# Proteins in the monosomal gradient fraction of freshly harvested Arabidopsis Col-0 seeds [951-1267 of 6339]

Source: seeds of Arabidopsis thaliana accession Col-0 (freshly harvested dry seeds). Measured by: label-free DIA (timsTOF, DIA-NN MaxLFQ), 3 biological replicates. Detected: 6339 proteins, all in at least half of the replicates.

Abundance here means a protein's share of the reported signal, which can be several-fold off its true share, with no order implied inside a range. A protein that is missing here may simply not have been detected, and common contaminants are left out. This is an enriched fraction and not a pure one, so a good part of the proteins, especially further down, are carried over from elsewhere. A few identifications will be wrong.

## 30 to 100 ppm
{"gene": "ABCC14", "protein name": "ABC transporter C family member 14"}
{"gene": "ABCF1", "protein name": "ABC transporter F family member 1"}
{"gene": "ACA8", "protein name": "Calcium-transporting ATPase 8, plasma membrane-type"}
{"gene": "ACLA-3", "protein name": "ATP-citrate synthase alpha chain protein 3"}
{"gene": "ACO3", "protein name": "Aconitate hydratase 3, mitochondrial"}
{"gene": "ACP1", "protein name": "Acyl carrier protein 1, chloroplastic"}
{"gene": "AGD2", "protein name": "Probable aldo-keto reductase 2"}
{"gene": "AGO1", "protein name": "Protein argonaute 1"}
{"gene": "AIG2LB", "protein name": "AIG2-like protein B"}
{"gene": "AL7/AL6", "protein name": "PHD finger protein ALFIN-LIKE 7"}
{"gene": "ALAAT1", "protein name": "Alanine aminotransferase 1, mitochondrial"}
{"gene": "ALBA1", "protein name": "Alba DNA/RNA-binding protein"}
{"gene": "ALDH12A1", "protein name": "Delta-1-pyrroline-5-carboxylate dehydrogenase 12A1, mitochondrial"}
{"gene": "AP4M", "protein name": "AP-4 complex subunit mu"}
{"gene": "APX3", "protein name": "L-ascorbate peroxidase 3"}
{"gene": "ARAD1", "protein name": "Probable arabinosyltransferase ARAD1"}
{"gene": "ARPN", "protein name": "Basic blue protein"}
{"gene": "ASD1", "protein name": "Alpha-L-arabinofuranosidase 1"}
{"gene": "ASP3", "protein name": "Aspartate aminotransferase 3, chloroplastic"}
{"gene": "ASPG1", "protein name": "Protein ASPARTIC PROTEASE IN GUARD CELL 1"}
{"gene": "At1g03680", "protein name": "Thioredoxin M1, chloroplastic"}
{"gene": "At1g09500", "protein name": "At1g09500/F14J9_16"}
{"gene": "At1g09640", "protein name": "Probable elongation factor 1-gamma 1"}
{"gene": "At1g11360", "protein name": "AT1G11360 protein"}
{"gene": "At1g14810", "protein name": "aspartate-semialdehyde dehydrogenase"}
{"gene": "At1g18070", "protein name": "T10F20.8 protein"}
{"gene": "At1g24735", "protein name": "S-adenosyl-L-methionine-dependent methyltransferases superfamily protein"}
{"gene": "At1g29880", "protein name": "Glycine--tRNA ligase, mitochondrial 1"}
{"gene": "At1g30630", "protein name": "Coatomer subunit epsilon-1"}
{"gene": "At1g31130", "protein name": "F28K20.6 protein"}
{"gene": "At1g32710", "protein name": "Putative cytochrome c oxidase subunit 6b-like"}
{"gene": "At1g52780", "protein name": "RING-type E3 ubiquitin transferase"}
{"gene": "At1g61065", "protein name": "1,3-beta-glucan synthase component (DUF1218)"}
{"gene": "At1g65020", "protein name": "At1g65020"}
{"gene": "At1g65820", "protein name": "Glutathione S-transferase 3, mitochondrial"}
{"gene": "At1g67680", "protein name": "Signal recognition particle subunit SRP72"}
{"gene": "At1g72480", "protein name": "Lung seven transmembrane receptor family protein"}
{"gene": "At1g72550", "protein name": "Phenylalanine--tRNA ligase beta subunit, cytoplasmic"}
{"gene": "At1g77710", "protein name": "Ubiquitin-fold modifier 1"}
{"gene": "At1g79990", "protein name": "Coatomer subunit beta'-1"}
{"gene": "At2g03510", "protein name": "Expressed protein"}
{"gene": "At2g04690", "protein name": "Pyridoxamine 5'-phosphate oxidase family protein"}
{"gene": "At2g10940", "protein name": "At2g10940/F15K19.1"}
{"gene": "At2g20060", "protein name": "Large ribosomal subunit protein uL4m"}
{"gene": "At2g21250", "protein name": "NAD(P)-linked oxidoreductase superfamily protein"}
{"gene": "At2g25770", "protein name": "At2g25770"}
{"gene": "At2g31390", "protein name": "Probable fructokinase-1"}
{"gene": "At2g32520", "protein name": "Alpha/beta-Hydrolases superfamily protein"}
{"gene": "At2g33210", "protein name": "Chaperonin CPN60-like 1, mitochondrial"}
{"gene": "At2g35010", "protein name": "Thioredoxin O1, mitochondrial"}
{"gene": "At2g39750", "protein name": "Probable methyltransferase PMT11"}
{"gene": "At2g44770", "protein name": "ELMO/CED-12 family protein"}
{"gene": "At2g47710", "protein name": "Adenine nucleotide alpha hydrolases-like superfamily protein"}
{"gene": "At3g02420", "protein name": "AT3g02420/F16B3_5"}
{"gene": "At3g02730", "protein name": "Thioredoxin F1, chloroplastic"}
{"gene": "At3g02900", "protein name": "Low-density receptor-like protein"}
{"gene": "At3g04830", "protein name": "ER membrane protein complex subunit 2"}
{"gene": "At3g05190", "protein name": "Branched-chain-amino-acid aminotransferase-like protein 1"}
{"gene": "At3g05280", "protein name": "Protein YIP"}
{"gene": "At3g11710", "protein name": "Lysine--tRNA ligase, cytoplasmic"}
{"gene": "At3g15090", "protein name": "AT3g15090/K15M2_24"}
{"gene": "At3g15180", "protein name": "ARM repeat superfamily protein"}
{"gene": "At3g16200", "protein name": "DNA-directed RNA polymerase subunit beta"}
{"gene": "At3g17020", "protein name": "AT3g17020/K14A17_14"}
{"gene": "At3g20790", "protein name": "NAD(P)-binding Rossmann-fold superfamily protein"}
{"gene": "At3g28720", "protein name": "Transmembrane protein"}
{"gene": "At3g48410", "protein name": "Alpha/beta-Hydrolases superfamily protein"}
{"gene": "At3g53970", "protein name": "Probable proteasome inhibitor"}
{"gene": "At3g56820", "protein name": "AT3g56820/T8M16_150"}
{"gene": "At3g58610", "protein name": "Ketol-acid reductoisomerase, chloroplastic"}
{"gene": "At3g62120", "protein name": "Proline--tRNA ligase, cytoplasmic"}
{"gene": "At4g02340", "protein name": "soluble epoxide hydrolase"}
{"gene": "At4g13200", "protein name": "Uncharacterized protein At4g13200, chloroplastic"}
{"gene": "At4g13360", "protein name": "3-hydroxyisobutyryl-CoA hydrolase-like protein 3, mitochondrial"}
{"gene": "At4g23620", "protein name": "Ribosomal protein L25/Gln-tRNA synthetase, anti-codon-binding domain-containing protein"}
{"gene": "At4g26870", "protein name": "Aspartate--tRNA ligase 1, cytoplasmic"}
{"gene": "At4g28355", "protein name": "Large ribosomal subunit protein uL22c"}
{"gene": "At4g28440", "protein name": "Uncharacterized protein At4g28440"}
{"gene": "At4g37550", "protein name": "Acetamidase/Formamidase family protein"}
{"gene": "At5g07330", "protein name": "At5g07330"}
{"gene": "At5g12960", "protein name": "Proline-tRNA ligase (DUF1680)"}
{"gene": "At5g16010", "protein name": "3-oxo-5-alpha-steroid 4-dehydrogenase family protein"}
{"gene": "At5g22810", "protein name": "GDSL esterase/lipase At5g22810"}
{"gene": "At5g23400", "protein name": "Disease resistance protein-like"}
{"gene": "At5g25754", "protein name": "Eukaryotic translation initiation factor 3 subunit L"}
{"gene": "At5g26710", "protein name": "Glutamate--tRNA ligase, cytoplasmic"}
{"gene": "At5g34940", "protein name": "Heparanase-like protein 3"}
{"gene": "At5g38830", "protein name": "Cysteine--tRNA ligase 2, cytoplasmic"}
{"gene": "At5g45160", "protein name": "Protein ROOT HAIR DEFECTIVE 3 homolog 2"}
{"gene": "At5g50170", "protein name": "C2 and GRAM domain-containing protein At5g50170"}
{"gene": "At5g65350", "protein name": "Histone H3-like 5"}
{"gene": "At5g66420", "protein name": "AT5G66420 protein"}
{"gene": "ATEH1", "protein name": "soluble epoxide hydrolase"}
{"gene": "ATL6", "protein name": "E3 ubiquitin-protein ligase ATL6"}
{"gene": "ATP4", "protein name": "ATP synthase protein MI25"}
{"gene": "ATPC1", "protein name": "ATP synthase gamma chain 1, chloroplastic"}
{"gene": "B3GALT12", "protein name": "Probable beta-1,3-galactosyltransferase 12"}
{"gene": "BAM5", "protein name": "Beta-amylase 5"}
{"gene": "BGLU15", "protein name": "Beta-glucosidase 15"}
{"gene": "BRR2A", "protein name": "DExH-box ATP-dependent RNA helicase DExH12"}
{"gene": "BTF3", "protein name": "Basic transcription factor 3"}
{"gene": "CAD4", "protein name": "Cinnamyl alcohol dehydrogenase 4"}
{"gene": "CAND1", "protein name": "Cullin-associated NEDD8-dissociated protein 1"}
{"gene": "CARB", "protein name": "Carbamoyl phosphate synthase arginine-specific large chain, chloroplastic"}
{"gene": "CCT2", "protein name": "T-complex protein 1 subunit beta"}
{"gene": "CCT6A", "protein name": "T-complex protein 1 subunit zeta 1"}
{"gene": "CDC48D", "protein name": "Cell division control protein 48 homolog D"}
{"gene": "CLO", "protein name": "110 kDa U5 small nuclear ribonucleoprotein component CLO"}
{"gene": "COX2", "protein name": "Cytochrome c oxidase subunit 2"}
{"gene": "COX6B-1", "protein name": "Cytochrome c oxidase subunit 6b-1"}
{"gene": "CP31B", "protein name": "RNA-binding protein CP31B, chloroplastic"}
{"gene": "CPN10", "protein name": "10 kDa chaperonin, mitochondrial"}
{"gene": "CPN60", "protein name": "Chaperonin CPN60, mitochondrial"}
{"gene": "CRL1", "protein name": "NAD(P)-binding Rossmann-fold superfamily protein"}
{"gene": "CSD3", "protein name": "Superoxide dismutase [Cu-Zn] 3"}
{"gene": "CSP1", "protein name": "Cold shock protein 1"}
{"gene": "CSY3", "protein name": "Citrate synthase 3, peroxisomal"}
{"gene": "CWINV1", "protein name": "Beta-fructofuranosidase, insoluble isoenzyme CWINV1"}
{"gene": "CYN", "protein name": "Cyanate hydratase"}
{"gene": "CYP19-4/CYP20-1", "protein name": "Peptidyl-prolyl cis-trans isomerase CYP19-4"}
{"gene": "CYP20-1", "protein name": "Peptidyl-prolyl cis-trans isomerase CYP20-1"}
{"gene": "CYP23", "protein name": "Peptidyl-prolyl cis-trans isomerase CYP23"}
{"gene": "CYP704A1", "protein name": "Cytochrome P450, family 704, subfamily A, polypeptide 1"}
{"gene": "CYP71B10", "protein name": "Cytochrome P450 71B10"}
{"gene": "CYP71B37", "protein name": "Cytochrome P450 71B37"}
{"gene": "CYP89A9", "protein name": "Cytochrome P450 89A9"}
{"gene": "DDB1A", "protein name": "DNA damage-binding protein 1a"}
{"gene": "DEK3", "protein name": "DEK domain-containing chromatin-associated protein 3"}
{"gene": "DEX1", "protein name": "Protein DEFECTIVE IN EXINE FORMATION 1"}
{"gene": "DHAD", "protein name": "Dihydroxy-acid dehydratase, chloroplastic"}
{"gene": "DHAR3", "protein name": "Glutathione S-transferase DHAR3, chloroplastic"}
{"gene": "DIT1", "protein name": "Dicarboxylate transporter 1, chloroplastic"}
{"gene": "DIT2-1", "protein name": "Dicarboxylate transporter 2.1, chloroplastic"}
{"gene": "DL4005W", "protein name": "Dynein light chain"}
{"gene": "DRP2A", "protein name": "Dynamin-2A"}
{"gene": "E1 ALPHA", "protein name": "Pyruvate dehydrogenase E1 component subunit alpha-1, mitochondrial"}
{"gene": "EBM", "protein name": "Mannosylglycoprotein endo-beta-mannosidase"}
{"gene": "ECI2", "protein name": "Enoyl-CoA delta isomerase 2, peroxisomal"}
{"gene": "EDA2", "protein name": "Probable serine protease EDA2"}
{"gene": "EIF3G1", "protein name": "Eukaryotic translation initiation factor 3 subunit G"}
{"gene": "ENODL15", "protein name": "Early nodulin-like protein 15"}
{"gene": "ERD7", "protein name": "Protein EARLY-RESPONSIVE TO DEHYDRATION 7, chloroplastic"}
{"gene": "ERF1-1", "protein name": "Eukaryotic peptide chain release factor subunit 1-1"}
{"gene": "EXPA15", "protein name": "Expansin-A15"}
{"gene": "F11F8_41", "protein name": "At3g09570"}
{"gene": "F14P3.15", "protein name": "Eukaryotic translation initiation factor 3 subunit M"}
{"gene": "F17A17.6", "protein name": "thiohydroximate-O-sulfate sulfate/sulfur-lyase (nitrile-forming)"}
{"gene": "F17F16.3", "protein name": "F17F16.3 protein"}
{"gene": "F22O6_120", "protein name": "At3g52500"}
{"gene": "FAB2", "protein name": "Stearoyl-[acyl-carrier-protein] 9-desaturase 7, chloroplastic"}
{"gene": "FAX3", "protein name": "Protein FATTY ACID EXPORT 3, chloroplastic"}
{"gene": "FER1", "protein name": "Ferritin-1, chloroplastic"}
{"gene": "FKBP62", "protein name": "Peptidyl-prolyl cis-trans isomerase FKBP62"}
{"gene": "FLA7", "protein name": "Fasciclin-like arabinogalactan protein 7"}
{"gene": "FSD1", "protein name": "Superoxide dismutase [Fe] 1, chloroplastic"}
{"gene": "FTSH1/FTSH5", "protein name": "ATP-dependent zinc metalloprotease FTSH 1, chloroplastic"}
{"gene": "FUC95A", "protein name": "Alpha-L-fucosidase 2"}
{"gene": "GDCST", "protein name": "Aminomethyltransferase, mitochondrial"}
{"gene": "GDI2", "protein name": "Guanosine nucleotide diphosphate dissociation inhibitor 2"}
{"gene": "gene1000", "protein name": "Gene1000 protein"}
{"gene": "GET3A", "protein name": "ATPase GET3A"}
{"gene": "GET3B", "protein name": "ATPase GET3B"}
{"gene": "GGAT1/GGAT2", "protein name": "Glutamate--glyoxylate aminotransferase 1"}
{"gene": "GGAT2", "protein name": "Glutamate--glyoxylate aminotransferase 2"}
{"gene": "GH3.15", "protein name": "Indole-3-acetic acid-amido synthetase GH3.15"}
{"gene": "GLPK", "protein name": "Glycerol kinase"}
{"gene": "GLYR1", "protein name": "Glyoxylate/succinic semialdehyde reductase 1"}
{"gene": "GMII", "protein name": "Alpha-mannosidase 2"}
{"gene": "GRF9", "protein name": "14-3-3-like protein GF14 mu"}
{"gene": "GRV2", "protein name": "DnaJ homolog subfamily C GRV2"}
{"gene": "GSTU16", "protein name": "Glutathione S-transferase U16"}
{"gene": "GYRA", "protein name": "DNA gyrase subunit A, chloroplastic/mitochondrial"}
{"gene": "HACL", "protein name": "2-hydroxyacyl-CoA lyase"}
{"gene": "HBP1", "protein name": "At1g17100"}
{"gene": "HEMC", "protein name": "Porphobilinogen deaminase, chloroplastic"}
{"gene": "HIPL1", "protein name": "HIPL1 protein"}
{"gene": "HLP", "protein name": "Large ribosomal subunit protein uL14mz"}
{"gene": "HMGB1", "protein name": "High mobility group B protein 1"}
{"gene": "HMGS", "protein name": "Hydroxymethylglutaryl-CoA synthase"}
{"gene": "HSP17.6B", "protein name": "17.6 kDa class I heat shock protein 2"}
{"gene": "HSP17.8/HSP17.6A", "protein name": "17.8 kDa class I heat shock protein"}
{"gene": "HSP26.5", "protein name": "26.5 kDa heat shock protein, mitochondrial"}
{"gene": "HSP70-17", "protein name": "Heat shock 70 kDa protein 17"}
{"gene": "IBI1", "protein name": "Aspartate--tRNA ligase 2, cytoplasmic"}
{"gene": "KAT1", "protein name": "3-ketoacyl-CoA thiolase 1, peroxisomal"}
{"gene": "KETCH1", "protein name": "ARM repeat superfamily protein"}
{"gene": "KIN12B", "protein name": "Kinesin-like protein KIN-12B"}
{"gene": "KPNB1", "protein name": "Importin subunit beta-1"}
{"gene": "LEA26", "protein name": "At2g44060"}
{"gene": "LFNR2", "protein name": "Ferredoxin--NADP reductase, leaf isozyme 2, chloroplastic"}
{"gene": "LKHA4", "protein name": "Leucine aminopeptidase"}
{"gene": "LTP4", "protein name": "Non-specific lipid-transfer protein 4"}
{"gene": "LTP8", "protein name": "Non-specific lipid-transfer protein 8"}
{"gene": "METK3", "protein name": "S-adenosylmethionine synthase 3"}
{"gene": "MNB8.13", "protein name": "Large ribosomal subunit protein bL9c"}
{"gene": "MSJ1.11", "protein name": "Nuclear protein-like"}
{"gene": "MWD9.26", "protein name": "Alpha/beta-Hydrolases superfamily protein"}
{"gene": "NAGLU", "protein name": "Alpha-N-acetylglucosaminidase"}
{"gene": "NFD2", "protein name": "Protein NUCLEAR FUSION DEFECTIVE 2"}
{"gene": "NHX6", "protein name": "Sodium/hydrogen exchanger 6"}
{"gene": "NLP3", "protein name": "Omega-amidase, chloroplastic"}
{"gene": "NRPB2", "protein name": "DNA-directed RNA polymerase II subunit 2"}
{"gene": "OBAP2B", "protein name": "Oil body-associated protein 2B"}
{"gene": "OSCA3.1", "protein name": "Hyperosmolality-gated Ca2+ permeable channel 3.1"}
{"gene": "OVA9", "protein name": "Glutamine--tRNA ligase, cytoplasmic"}
{"gene": "P4H3", "protein name": "Probable prolyl 4-hydroxylase 3"}
{"gene": "PAC2/PAC1", "protein name": "Putative proteasome subunit alpha type-4-B"}
{"gene": "PAP13", "protein name": "Probable plastid-lipid-associated protein 13, chloroplastic"}
{"gene": "PAP2", "protein name": "Probable plastid-lipid-associated protein 2, chloroplastic"}
{"gene": "PAP4", "protein name": "Probable plastid-lipid-associated protein 4, chloroplastic"}
{"gene": "PATL3", "protein name": "Patellin-3"}
{"gene": "PBB1/PBB2", "protein name": "Proteasome subunit beta type-7-A"}
{"gene": "PCNA/PCNA2", "protein name": "Proliferating cellular nuclear antigen 1"}
{"gene": "PDIL2-3", "protein name": "Protein disulfide-isomerase 2-3"}
{"gene": "PDIL5-2", "protein name": "Protein disulfide-isomerase 5-2"}
{"gene": "PDS5A", "protein name": "Sister chromatid cohesion protein PDS5 homolog A"}
{"gene": "PEN6", "protein name": "Seco-amyrin synthase"}
{"gene": "petB", "protein name": "Cytochrome b6"}
{"gene": "PFK3/PFK7", "protein name": "ATP-dependent 6-phosphofructokinase 3"}
{"gene": "PGI1", "protein name": "Glucose-6-phosphate isomerase 1, chloroplastic"}
{"gene": "PGMP", "protein name": "Phosphoglucomutase, chloroplastic"}
{"gene": "PHOS32", "protein name": "Universal stress protein PHOS32"}
{"gene": "PKP2", "protein name": "Plastidial pyruvate kinase 2"}
{"gene": "PLP1", "protein name": "Patatin-like protein 1"}
{"gene": "PLP3", "protein name": "Patatin-like protein 3"}
{"gene": "PME3", "protein name": "Pectinesterase/pectinesterase inhibitor 3"}
{"gene": "PME32", "protein name": "Probable pectinesterase/pectinesterase inhibitor 32"}
{"gene": "POP2", "protein name": "Gamma-aminobutyrate transaminase POP2, mitochondrial"}
{"gene": "PP2AA1", "protein name": "Serine/threonine-protein phosphatase 2A 65 kDa regulatory subunit A alpha isoform"}
{"gene": "PPC1", "protein name": "Phosphoenolpyruvate carboxylase 1"}
{"gene": "PPT1", "protein name": "Phosphoenolpyruvate/phosphate translocator 1, chloroplastic"}
{"gene": "PRA1B2", "protein name": "PRA1 family protein B2"}
{"gene": "PRF2", "protein name": "Profilin-2"}
{"gene": "PRP8A", "protein name": "Pre-mRNA-processing-splicing factor 8A"}
{"gene": "PSB27-1", "protein name": "Photosystem II repair protein PSB27-H1, chloroplastic"}
{"gene": "PTAC16", "protein name": "Protein PLASTID TRANSCRIPTIONALLY ACTIVE 16, chloroplastic"}
{"gene": "PURA", "protein name": "Adenylosuccinate synthetase, chloroplastic"}
{"gene": "PVA12", "protein name": "Vesicle-associated protein 1-2"}
{"gene": "QUA3", "protein name": "Probable pectin methyltransferase QUA3"}
{"gene": "RABA1A", "protein name": "Ras-related protein RABA1a"}
{"gene": "RABB1B", "protein name": "Ras-related protein RABB1b"}
{"gene": "RABF1", "protein name": "Ras-related protein RABF1"}
{"gene": "RABG3F", "protein name": "Ras-related protein RABG3f"}
{"gene": "RACK1C", "protein name": "Small ribosomal subunit protein RACK1x"}
{"gene": "RANBP1A", "protein name": "Ran-binding protein 1 homolog a"}
{"gene": "RANBP1C", "protein name": "Ran-binding protein 1 homolog c"}
{"gene": "RBG2", "protein name": "Glycine-rich RNA-binding protein 2, mitochondrial"}
{"gene": "RBP45B", "protein name": "Polyadenylate-binding protein RBP45B"}
{"gene": "RCCR", "protein name": "Red chlorophyll catabolite reductase, chloroplastic"}
{"gene": "RD19D", "protein name": "Probable cysteine protease RD19D"}
{"gene": "RER1B", "protein name": "Protein RER1B"}
{"gene": "RER4", "protein name": "Protein RETICULATA-RELATED 4, chloroplastic"}
{"gene": "RGP4", "protein name": "Probable UDP-arabinopyranose mutase 4"}
{"gene": "RIN1", "protein name": "RuvB-like protein 1"}
{"gene": "RLP4", "protein name": "Receptor-like protein 4"}
{"gene": "RNJ", "protein name": "Ribonuclease J"}
{"gene": "RPL18AD", "protein name": "Large ribosomal subunit protein eL20w"}
{"gene": "rpl32", "protein name": "Large ribosomal subunit protein bL32c"}
{"gene": "RPL35AB", "protein name": "Large ribosomal subunit protein eL33z"}
{"gene": "RPN5A", "protein name": "26S proteasome non-ATPase regulatory subunit 12 homolog A"}
{"gene": "RPN9B", "protein name": "26S proteasome non-ATPase regulatory subunit 13 homolog B"}
{"gene": "RPP3A", "protein name": "Large ribosomal subunit protein P3z"}
{"gene": "rps11", "protein name": "Small ribosomal subunit protein uS11c"}
{"gene": "RPS16-1", "protein name": "Small ribosomal subunit protein bS16cy"}
{"gene": "RPS7B", "protein name": "Small ribosomal subunit protein eS7y"}
{"gene": "RPT1B/RPT1A", "protein name": "26S proteasome regulatory subunit 7 homolog B"}
{"gene": "RRA2", "protein name": "Arabinosyltransferase RRA2"}
{"gene": "RTNLB2", "protein name": "Reticulon-like protein B2"}
{"gene": "RTNLB4", "protein name": "Reticulon-like protein B4"}
{"gene": "RUB2/RUB1", "protein name": "Ubiquitin-NEDD8-like protein RUB2"}
{"gene": "SCP2", "protein name": "Sterol carrier protein 2"}
{"gene": "SCPL35", "protein name": "Serine carboxypeptidase-like 35"}
{"gene": "SCS", "protein name": "Calcium-binding EF-hand family protein"}
{"gene": "SDH5", "protein name": "Succinate dehydrogenase subunit 5, mitochondrial"}
{"gene": "SDP6", "protein name": "Glycerol-3-phosphate dehydrogenase SDP6, mitochondrial"}
{"gene": "SEC13B", "protein name": "Protein transport protein SEC13 homolog B"}
{"gene": "SEC24B", "protein name": "Protein transport protein SEC24 B"}
{"gene": "SFGH", "protein name": "S-formylglutathione hydrolase"}
{"gene": "SKU5", "protein name": "Monocopper oxidase-like protein SKU5"}
{"gene": "SPP2", "protein name": "Probable sucrose-phosphatase 2"}
{"gene": "SSL10", "protein name": "Protein STRICTOSIDINE SYNTHASE-LIKE 10"}
{"gene": "SSL5", "protein name": "Protein STRICTOSIDINE SYNTHASE-LIKE 5"}
{"gene": "STR18", "protein name": "Thiosulfate sulfurtransferase 18"}
{"gene": "SWIB4", "protein name": "At3g03590"}
{"gene": "SYT5", "protein name": "Synaptotagmin-5"}
{"gene": "T12C14_70", "protein name": "Heme binding protein"}
{"gene": "T12H20.10", "protein name": "Phosphoenolpyruvate carboxylase family protein"}
{"gene": "T22I11.11", "protein name": "Secondary thiamine-phosphate synthase enzyme"}
{"gene": "T22P22_200", "protein name": "At5g11810"}
{"gene": "T8M16_80", "protein name": "AT3g56750/T8M16_80"}
{"gene": "TAAC", "protein name": "Thylakoid ADP,ATP carrier protein, chloroplastic"}
{"gene": "TGG1", "protein name": "Myrosinase 1"}
{"gene": "THF1", "protein name": "Protein THYLAKOID FORMATION 1, chloroplastic"}
{"gene": "THRRS", "protein name": "Threonine--tRNA ligase, mitochondrial 1"}
{"gene": "TIF3C1", "protein name": "Eukaryotic translation initiation factor 3 subunit C"}
{"gene": "TIF3E1", "protein name": "Eukaryotic translation initiation factor 3 subunit E"}
{"gene": "TIF3H1", "protein name": "Eukaryotic translation initiation factor 3 subunit H"}
{"gene": "TMN9", "protein name": "Transmembrane 9 superfamily member 9"}
{"gene": "TOM2A", "protein name": "Tobamovirus multiplication protein 2A"}
{"gene": "TOM2AH2", "protein name": "Tetraspanin-18"}
{"gene": "TRAPPC3", "protein name": "Trafficking protein particle complex subunit"}
{"gene": "TRM4", "protein name": "LONGIFOLIA protein"}
{"gene": "TRX4", "protein name": "Thioredoxin H4"}
{"gene": "TUBB2/TUBB3", "protein name": "Tubulin beta-2 chain"}
{"gene": "TWN2", "protein name": "Valine--tRNA ligase, mitochondrial 1"}
{"gene": "UGT72D1", "protein name": "UDP-glycosyltransferase 72D1"}
{"gene": "UGT89C1", "protein name": "Flavonol 7-O-rhamnosyltransferase"}
{"gene": "UP6", "protein name": "F17F16.6 protein"}
{"gene": "UPL1/UPL2", "protein name": "E3 ubiquitin-protein ligase UPL1"}
{"gene": "UVR8", "protein name": "Ultraviolet-B receptor UVR8"}
{"gene": "UXS2", "protein name": "UDP-glucuronic acid decarboxylase 2"}
{"gene": "VHA-D", "protein name": "V-type proton ATPase subunit D"}
{"gene": "VHA-E3/VHA-E1", "protein name": "V-type proton ATPase subunit E3"}
{"gene": "XEG113", "protein name": "Arabinosyltransferase XEG113"}
{"gene": "XK2", "protein name": "Xylulose kinase 2"}
{"gene": "XPO1", "protein name": "Protein EXPORTIN 1A"}
{"gene": "XTH11", "protein name": "Probable xyloglucan endotransglucosylase/hydrolase protein 11"}